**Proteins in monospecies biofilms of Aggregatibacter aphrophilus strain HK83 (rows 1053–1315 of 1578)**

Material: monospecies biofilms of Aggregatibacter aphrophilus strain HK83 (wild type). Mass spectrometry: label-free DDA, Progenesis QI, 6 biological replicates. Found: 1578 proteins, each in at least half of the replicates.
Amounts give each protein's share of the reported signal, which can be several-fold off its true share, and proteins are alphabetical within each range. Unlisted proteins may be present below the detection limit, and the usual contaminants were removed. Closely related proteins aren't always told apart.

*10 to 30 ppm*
* Bis(5'-nucleosyl)-tetraphosphatase, symmetrical (apaH) [A0A336N7F3]
* 3-phosphoshikimate 1-carboxyvinyltransferase (aroA) [A0A448FBP2]
* Shikimate dehydrogenase (NADP(+)) (aroE) [A0A369ZFQ3]
* Thioredoxin peroxidase (bcp) [A0A336N657]
* Ferri-bacillibactin esterase BesA (besA) [A0A336N5J8]
* ATP-dependent dethiobiotin synthetase BioD (bioD1) [A0A336N5V1]
* Carbamoyl-phosphate synthase small chain (carA) [A0A3M6PFE9]
* Carbamoyl-phosphate synthase large chain (carB) [A0A3M6PFA7]
* C-type cytochrome biogenesis protein CcmI (ccmI) [A0A3M6NLU4]
* [Citrate [pro-3S]-lyase] ligase (citC) [A0A3M6P5L2]
* Carboxy-S-adenosyl-L-methionine synthase (cmoA) [A0A369ZBL4]
* tRNA U34 carboxymethyltransferase (cmoB) [A0A3M6NIH6]
* Pantothenate kinase (coaA) [A0A336N8V9]
* NAD-dependent protein deacylase (cobB) [A0A3M6NII4]
* Histidine kinase (cpxA) [A0A336N4B7]
* 3'(2'),5'-bisphosphate nucleotidase CysQ (cysQ) [A0A3M6P6E0]
* D-alanyl-D-alanine carboxypeptidase dacB (dacB) [A0A336N568]
* Succinyl-diaminopimelate desuccinylase (dapE) [A0A3S5ECQ7]
* Dimethylsulfoxide reductase subunit B (dmsB) [A0A3M6PGV9]
* DNA primase (dnaG) [A0A369Z8J4]
* DNA polymerase III subunit gamma/tau (dnaX) [A0A336N8X8]
* Transcriptional regulator (DOL88_00250) [A0A3M6PQV6]
* ABC transporter ATP-binding protein (DOL88_00300) [A0A3S4U042]
* Lipopolysaccharide heptosyltransferase family protein (DOL88_00420) [A0A3M6PPE1]
* LPS biosynthesis glycosyltransferase (DOL88_00430) [A0A3M6PNH4]
* Translocation/assembly module TamB (DOL88_00460) [A0A3S4S2B9]
* Autotransporter assembly factor TamA (DOL88_00465) [A0A3M6PMP2]
* Hydrogenase maturation factor (DOL88_00850) [A0A3M6PMC6]
* Shikimate 5-dehydrogenase (DOL88_00880) [A0A336N471]
* Uncharacterized protein (DOL88_00930) [A0A3M6PMA1]
* Lipoprotein-releasing ABC transporter permease subunit (DOL88_01240) [A0A3M6PLW6]
* Lipoprotein-releasing system transmembrane subunit LolE (DOL88_01250) [A0A336N6W1]
* HTH-type transcriptional regulator MetR (DOL88_01330) [A0A3M6PM44]
* Alpha/beta hydrolase (DOL88_01415) [A0A336N8A1]
* ADP compounds hydrolase NudE (DOL88_01455) [A0A3M6PIF8]
* Uncharacterized protein (DOL88_01525) [A0A3M6PKG5]
* Sulfite reductase flavoprotein subunit alpha (DOL88_01580) [A0A336NAK2]
* Glycosyltransferase (DOL88_01670) [A0A3M6PIN7]
* Uncharacterized protein (DOL88_01785) [A0A3M6PGR1]
* Uracil-DNA glycosylase family protein (DOL88_01880) [A0A3M6PHM8]
* DUF4424 domain-containing protein (DOL88_02270) [A0A336N8K5]
* Recombinase RecA (DOL88_02275) [A0A3M6PHE3]
* DUF4123 domain-containing protein (DOL88_02330) [A0A336N882]
* Uncharacterized protein (DOL88_02335) [A0A336N4L4]
* Long-chain-fatty-acid--CoA ligase FadD (DOL88_02545) [A0A3M6PGX3]
* MFS transporter (DOL88_02670) [A0A3M6PF95]
* FadR family transcriptional regulator (DOL88_02675) [A0A3M6PG47]
* 1-acyl-sn-glycerol-3-phosphate acyltransferase (DOL88_02845) [A0A336NDQ2]
* rRNA methyltransferase (DOL88_02935) [A0A3S4QA10]
* Cof-type HAD-IIB family hydrolase (DOL88_02975) [A0A336N3U6]
* DUF4872 domain-containing protein (DOL88_03030) [A0A336N469]
* ABC transporter permease (DOL88_03040) [A0A336N4J7]
* N-acetyltransferase (DOL88_03130) [A0A336N5B1]
* Glycosyltransferase family 1 protein (DOL88_03205) [A0A3M6PE91]
* Maltose operon protein MalM (DOL88_03520) [A0A3M6PEV2]
* HTH-type transcriptional regulator CysB (DOL88_03810) [A0A448F9Q7]
* DUF2318 domain-containing protein (DOL88_03955) [A0A3M6PDE8]
* TlpA family protein disulfide reductase (DOL88_03975) [A0A3M6PCY2]
* DUF4123 domain-containing protein (DOL88_04485) [A0A336NBA4]
* WG repeat-containing protein (DOL88_04505) [A0A3M6P8Y1]
* UPF0246 protein DOL88_04625 (DOL88_04625) [A0A448F801]
* Aerobic respiration control sensor protein (DOL88_04925) [A0A3M6P792]
* Spermidine/putrescine ABC transporter permease PotB (DOL88_04995) [A0A0K1N307]
* SDR family NAD(P)-dependent oxidoreductase (DOL88_05030) [A0A3M6P6V5]
* ATP-binding cassette domain-containing protein (DOL88_05130) [A0A336N961]
* Penicillin-insensitive murein endopeptidase (DOL88_05260) [A0A369ZBL1]
* Magnesium/cobalt transporter CorC (DOL88_05560) [A0A3M6P5K0]
* D-alanyl-D-alanine carboxypeptidase family protein (DOL88_05690) [A0A3S4TZ87]
* ArsC family reductase (DOL88_05705) [A0A3M6P5Q2]
* Heavy metal translocating P-type ATPase (DOL88_05985) [A0A3M6P5W1]
* Dipeptidase PepE (DOL88_06145) [A0A3M6P4S5]
* ROK family protein (DOL88_06190) [A0A3M6P4J8]
* 3-deoxy-D-manno-octulosonate 8-phosphate phosphatase KdsC (DOL88_06325) [A0A3M6P4V4]
* ABC transporter permease (DOL88_06385) [A0A3M6P4S1]
* Protease SohB (DOL88_06750) [A0A336N7A3]
* Histidine phosphatase family protein (DOL88_06835) [A0A448F9Z7]
* DUF560 domain-containing protein (DOL88_06925) [A0A3S4Q051]
* 23S rRNA accumulation protein YceD (DOL88_07035) [A0A3M6P2A9]
* YchF/TatD family DNA exonuclease (DOL88_07100) [A0A3M6P2I5]
* Replication-associated recombination protein A (DOL88_07185) [A0A3M6P2A2]
* DNA translocase FtsK (DOL88_07195) [A0A3S4PSA6]
* HlyC/CorC family transporter (DOL88_07515) [A0A3M6P243]
* MFS transporter (DOL88_07635) [A0A3M6P1W4]
* Hemerythrin domain-containing protein (DOL88_07700) [A0A3M6P1Z5]
* Transketolase (DOL88_07960) [A0A336N352]
* Deoxyguanosinetriphosphate triphosphohydrolase-like protein (DOL88_07985) [A0A3M6NSY8]
* NAD-dependent DNA ligase (DOL88_08020) [A0A336N421]
* Uncharacterized protein (DOL88_08040) [A0A3M6NSE9]
* Enterochelin ABC transporter substrate-binding protein (DOL88_08100) [A0A336NBU2]
* Formate dehydrogenase subunit alpha (DOL88_08190) [A0A3M6NRW1]
* Uncharacterized protein (DOL88_08245) [A0A3M6NS59]
* Lytic murein transglycosylase (DOL88_08370) [A0A3S4RI51]
* ADP-heptose--LPS heptosyltransferase I (DOL88_08415) [A0A3M6NRV8]
* DNA helicase (DOL88_08550) [A0A3M6NRH3]
* Sigma-E factor regulatory protein RseB (DOL88_08645) [A0A3M6NRI2]
* Uncharacterized protein (DOL88_08715) [A0A3M6NRH2]
* ABC transporter permease (DOL88_08930) [A0A3M6NR73]
* Formylglycine-generating enzyme family protein (DOL88_08935) [A0A3M6NR50]
* Uncharacterized protein (DOL88_08955) [A0A3M6NR95]
* Iron-sulfur cluster repair protein YtfE (DOL88_09080) [A0A3M6NRD2]
* Uncharacterized protein (DOL88_09390) [A0A3M6NR09]
* Diadenosine tetraphosphatase (DOL88_09480) [A0A3M6NR13]
* Uncharacterized protein (DOL88_09580) [A0A3M6NQR3]
* MOSC domain-containing protein (DOL88_09700) [A0A3S4PRW8]
* Amidohydro-rel domain-containing protein (DOL88_09755) [A0A3M6NQT2]
* Uncharacterized protein (DOL88_09875) [A0A3M6NQV6]
* Metallophos domain-containing protein (DOL88_09940) [A0A3M6NQX4]
* MliC domain-containing protein (DOL88_10050) [A0A3S4QRG1]
* D,D-heptose 1,7-bisphosphate phosphatase (DOL88_10170) [A0A3M6NLY5]
* Heme lyase NrfEFG subunit NrfE (DOL88_10245) [A0A336N856]
* Heme lyase CcmF/NrfE family subunit (DOL88_10295) [A0A336N868]
* Uncharacterized protein (DOL88_10535) [A0A3M6NIL5]
* Endonuclease (DOL88_10635) [A0A336N8S7]
* DNA-binding transcriptional repressor DeoR (DOL88_10715) [A0A3M6NIF9]
* Cupin (DOL88_10820) [A0A3M6NIH3]
* DNA polymerase III subunit alpha (DOL88_11005) [A0A336N7J0]
* Putative assembly protein (DOL88_11160) [A0A336N3E7]
* Uncharacterized protein (DOL88_11225) [A0A3M6NGK5]
* HTH-type transcriptional regulator GntR (DPV99_00220) [A0A369ZBU7]
* YdcF family protein (DPV99_00255) [A0A369ZDX6]
* TonB-dependent receptor (DPV99_00460) [A0A369ZEQ7]
* TolC family protein (DPV99_00950) [A0A369ZF01]
* Lipooligosaccharide biosynthesis protein lex-1 (DPV99_04390) [A0A448F939]
* GNAT family N-acetyltransferase (DPV99_05810) [A0A369ZCW5]
* Uncharacterized protein (DPV99_05985) [A0A369ZDH3]
* Protein PsiE (DPV99_06825) [A0A369ZBG8]
* Acetolactate synthase 2 small subunit (DPV99_08830) [A0A369Z9Q4]
* 3-oxoacyl-ACP reductase FabG (DPV99_08895) [A0A336N844]
* Outer membrane lipoprotein carrier protein LolA (DPV99_08925) [A0A369Z5I0]
* ABC transporter ATP-binding protein (DPV99_09360) [A0A3S5ECM5]
* FAD:protein FMN transferase (DPV99_09445) [A0A336N544]
* FMN-binding protein MioC (DPV99_09795) [A0A369Z507]
* DUF535 domain-containing protein (DPV99_10155) [A0A369Z686]
* DUF808 domain-containing protein (DPV99_10180) [A0A448F7I4]
* Carboxypeptidase regulatory-like domain-containing protein (DPV99_11105) [A0A448FAW8]
* Spermidine/putrescine ABC transporter permease PotC (DPV99_11755) [A0A3S4TZ08]
* Putrescine-binding periplasmic protein (DPV99_11760) [A0A369Z3K5]
* tRNA-dihydrouridine(20/20a) synthase (dusA) [A0A3M6PLH8]
* 1-deoxy-D-xylulose 5-phosphate reductoisomerase (dxr) [A0A3M6P236]
* Ferrous iron uptake protein (efeU) [A0A336N652]
* era [A0A3M6P855]
* 3-oxoacyl-[acyl-carrier-protein] synthase 2 (fabF_1) [A0A336N5F3]
* 3-oxoacyl-[acyl-carrier-protein] synthase 3 (fabH_3) [A0A336N3V8]
* 3-hydroxyacyl-[acyl-carrier-protein] dehydratase FabZ (fabZ) [A0A369ZAU6]
* Major ferric iron-binding protein (fbpA) [A0A336N3J3]
* GTP cyclohydrolase 1 (folE) [A0A3S5ECV5]
* Cell division protein FtsB (ftsB) [A0A0K1N0R6]
* Cell division protein FtsQ (ftsQ) [A0A336N8J9]
* Thiosulfate sulfurtransferase GlpE (glpE) [A0A0K1N2U2]
* Gluconokinase (gntK) [A0A336N1C3]
* DnaA-homolog protein hda (hda) [A0A336N885]
* Porphobilinogen deaminase (hemC) [A0A3M6PPB9]
* Histidinol-phosphate aminotransferase (hisC) [A0A3M6NQU3]
* 2-C-methyl-D-erythritol 4-phosphate cytidylyltransferase (ispD) [A0A3M6NRE9]
* 4-diphosphocytidyl-2-C-methyl-D-erythritol kinase (ispE) [A0A3M6P2B2]
* 3-deoxy-D-manno-octulosonic acid kinase (kdkA) [A0A369Z7D1]
* Lipopolysaccharide assembly protein B (lapB) [A0A3M6PL27]
* 2-isopropylmalate synthase (leuA) [A0A3M6P1Z8]
* 3-isopropylmalate dehydratase large subunit (leuC) [A0A3M6P214]
* DNA ligase (ligA) [A0A3M6PHN4]
* Lipoyl synthase (lipA) [A0A0K1N0F2]
* Lipid-A-disaccharide synthase (lpxB_1) [A0A336N5P9]
* Glycyl-glycine endopeptidase lytM (lytM) [A0A336N7U3]
* Macrolide export ATP-binding/permease protein MacB (macB) [A0A336N5I2]
* HTH-type transcriptional regulator MalT (malT) [A0A336NEW0]
* Met repressor (metJ) [A0A0K1N0E5]
* tRNA dimethylallyltransferase (miaA) [A0A336N8D5]
* Probable septum site-determining protein MinC (minC) [A0A3M6PNG4]
* tRNA 5-methylaminomethyl-2-thiouridine biosynthesis bifunctional protein MnmC (mnmC) [A0A448FBQ7]
* Molybdopterin-guanine dinucleotide biosynthesis protein B (mobB) [A0A336N981]
* Penicillin-binding protein 1B (mrcB) [A0A369Z7L5]
* Peptidoglycan D,D-transpeptidase MrdA (mrdA) [A0A336NCX5]
* Lipid A export ATP-binding/permease protein MsbA (msbA_1) [A0A336N1C6]
* Lipid A biosynthesis myristoyltransferase (msbB) [A0A336N839]
* 5'-methylthioadenosine/S-adenosylhomocysteine nucleosidase (mtnN) [A0A3M6PLB1]
* UDP-N-acetylmuramoylalanine--D-glutamate ligase (murD) [A0A336N7R2]
* N-acetylmuramic acid 6-phosphate etherase (murQ) [A0A3M6NIG1]
* DNA mismatch repair protein MutH (mutH) [A0A369Z9D1]
* DNA mismatch repair protein MutS (mutS) [A0A3M6NQQ6]
* 8-oxo-dGTP diphosphatase (mutT) [A0A0K1N1D9]
* Putative N-acetylmannosamine-6-phosphate 2-epimerase (nanE) [A0A3M6PBY9]
* Predicted acetyltransferase (NCTC5906_01150) [A0A448F8V2]
* DUF4153 domain-containing protein (NCTC5908_00226) [A0A336N1Q0]
* Probable intracellular septation protein A (NCTC5908_00338) [A0A336N220]
* H+/gluconate symporter and related permeases (NCTC5908_00438) [A0A336NCI0]
* Uncharacterized ABC transporter ATP-binding protein HI_1087 (NCTC5908_00514) [A0A336N353]
* 1-acylglycerol-3-phosphate O-acyltransferases (NCTC5908_00697) [A0A336N4W5]
* Protein of uncharacterized function (DUF2726) (NCTC5908_00952) [A0A336N893]
* Domain of uncharacterized function (DUF477) (NCTC5908_01181) [A0A336N4J1]
* Uncharacterized protein (NCTC5908_01285) [A0A336N769]
* Uncharacterized protein (NCTC5908_01286) [A0A336N4V2]
* Protein of uncharacterized function, DUF462 (NCTC5908_01344) [A0A336N9A9]
* Lipoprotein HlpB (NCTC5908_01485) [A0A336N5Q6]
* t(6)A37 threonylcarbamoyladenosine biosynthesis protein TsaE (NCTC5908_01659) [A0A336N6M9]
* WD40 repeat domain-containing protein (NCTC5908_01915) [A0A336N7R8]
* Uncharacterized protein predicted to be involved in DNA repair (NCTC5908_02384) [A0A336NAB1]
* Methyltransferase domain (NCTC5908_02476) [A0A336N969]
* Uncharacterized protein (NCTC5908_02715) [A0A0K1N148]
* Na(+)-translocating NADH-quinone reductase subunit B (nqrB) [A0A336N3H3]
* NADH-quinone oxidoreductase subunit I (nuoI) [A0A336N461]
* Purine nucleoside phosphorylase (pgeF) [A0A336N8N0]
* Bifunctional chorismate mutase/prephenate dehydratase (pheA) [A0A0K1N3H1]
* Phosphoenolpyruvate carboxylase (ppc) [A0A336N8U0]
* NAD kinase (ppnK) [A0A336N6B1]
* Bifunctional purine biosynthesis protein PurH (purH) [A0A3M6NGN8]
* 5-oxoprolinase subunit A (pxpA) [A0A369ZI99]
* Orotate phosphoribosyltransferase (pyrE) [A0A336N600]
* NADPH-dependent 7-cyano-7-deazaguanine reductase (queF) [A0A336NF37]
* dITP/XTP pyrophosphatase (rdgB) [A0A336NB45]
* RecBCD enzyme subunit RecC (recC) [A0A3M6NGS5]
* Bifunctional riboflavin kinase/FMN adenylyltransferase (ribF_1) [A0A336N703]
* Ribosomal RNA large subunit methyltransferase H (rlmH) [A0A0K1MZN5]
* Ribosomal RNA large subunit methyltransferase K/L (rlmL) [A0A448F7T0]
* Dual-specificity RNA methyltransferase RlmN (rlmN) [A0A448F895]
* DNA recombination protein rmuC (rmuC_1) [A0A336NB95]
* Exoribonuclease 2 (rnb) [A0A448F7J3]
* Ribonuclease 3 (rnc) [A0A336N8P3]
* Ion-translocating oxidoreductase complex subunit G (rnfG) [A0A3M6NSX0]
* Ribonuclease HII (rnhB) [A0A369Z8Y5]
* Ribonuclease PH (rph) [A0A0K1N130]
* 50S ribosomal protein L31 type B (rpmE2) [A0A336N2H9]
* Ribosomal silencing factor RsfS (rsfS) [A0A0K1MZP1]
* Small ribosomal subunit biogenesis GTPase RsgA (rsgA) [A0A369Z5H7]
* Ribosomal RNA small subunit methyltransferase C (rsmC) [A0A448FBC0]
* Crossover junction endodeoxyribonuclease RuvC (ruvC) [A0A336N2X3]
* Na(+)/dicarboxylate symporter (sdcS_1) [A0A336N7B9]
* Sugar fermentation stimulation protein homolog (sfsA) [A0A336N2K1]
* Sec-independent protein translocase protein TatB (tatB) [A0A3M6PL90]
* L-cystine transport system permease protein tcyB (tcyB) [A0A336NCV1]
* Thymidine kinase (tdk) [A0A3M6PGS1]
* 2,4-dichlorophenol 6-monooxygenase (tfdB) [A0A3S5ECN0]
* Bifunctional hydroxymethylpyrimidine kinase/phosphomethylpyrimidine kinase (thiD) [A0A3M6PDN5]
* Sulfur carrier protein ThiS adenylyltransferase (thiF) [A0A336N400]
* tRNA sulfurtransferase (thiI) [A0A369ZGV6]
* Thiamine-monophosphate kinase (thiL) [A0A0K1N483]
* Thiamine import ATP-binding protein ThiQ (thiQ) [A0A369ZB24]
* Trk system potassium uptake protein TrkA (trkA) [A0A336NBD8]
* tRNA (guanine-N(7)-)-methyltransferase (trmB) [A0A336N5Y1]
* tRNA (guanine-N(1)-)-methyltransferase (trmD) [A0A3M6PI98]
* tRNA (cytidine(34)-2'-O)-methyltransferase (trmL) [A0A336NBB5]
* tRNA N6-adenosine threonylcarbamoyltransferase (tsaD) [A0A3M6PH23]
* Sulfur carrier protein TusA (tusA) [A0A336N3W7]
* 3-octaprenyl-4-hydroxybenzoate carboxy-lyase (ubiD) [A0A3M6NGS8]
* Ubiquinone/menaquinone biosynthesis C-methyltransferase UbiE (ubiE) [A0A336N9P7]
* Ubiquinone biosynthesis O-methyltransferase (ubiG) [A0A3M6PLS5]
* Ubiquinone biosynthesis accessory factor UbiK (ubiK) [A0A3M6NQW1]
* UvrABC system protein B (uvrB) [A0A3M6PM99]
* Lipopolysaccharide heptosyltransferase II (waaF) [A0A3M6PDX4]
* Uncharacterized HTH-type transcriptional regulator ybbH (ybbH_1) [A0A336N3X9]
* Predicted ATPase (ycjX) [A0A336N6A9]
* Ribosome assembly RNA-binding protein YhbY (yhbY) [A0A336N5N2]

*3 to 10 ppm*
* HTH-type transcriptional repressor CytR (cytR) [A0A336N8L4]
* Glycosyltransferase (DOL88_00115) [A0A3M6PNW9]
* Uncharacterized protein (DOL88_03400) [A0A3M6PDY8]
* Uncharacterized protein (DOL88_03470) [A0A3M6PEP3]
* Zinc metalloprotease (DOL88_07415) [A0A336N3Y3]
* Bifunctional glutamine synthetase adenylyltransferase/adenylyl-removing enzyme (glnE) [A0A448F7J4]
* ATP-binding cassette domain-containing protein (gsiA_3) [A0A0K1N427]
* Bifunctional glutathionylspermidine synthetase/amidase (gsp_3) [A0A336N8L0]
* UDP-N-acetylmuramoyl-tripeptide--D-alanyl-D-alanine ligase (murF) [A0A336N7H2]
* Uncharacterized protein (NCTC5908_01287) [A0A336N649]
* Surfactin synthase subunit 1 (srfAA) [A0A336N521]
* HMP/thiamine import ATP-binding protein YkoD (ykoD) [A0A336N4J5]